**CELE_T15B7.1, Fibrinogen C-terminal domain-containing protein in Caenorhabditis elegans [Q5ZR75]**

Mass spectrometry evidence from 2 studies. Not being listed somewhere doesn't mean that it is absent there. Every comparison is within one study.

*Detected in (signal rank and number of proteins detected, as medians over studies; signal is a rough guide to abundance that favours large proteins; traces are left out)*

intestine — #1200 of 2100 (1 study)

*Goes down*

ufd-3 mutant vs wild type, in whole Caenorhabditis elegans worms: 2-fold (n=3)

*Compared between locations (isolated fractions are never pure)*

gonad vs intestine, single-worm tissue, in Caenorhabditis elegans: quantified only in intestine, 1 worm (n=6)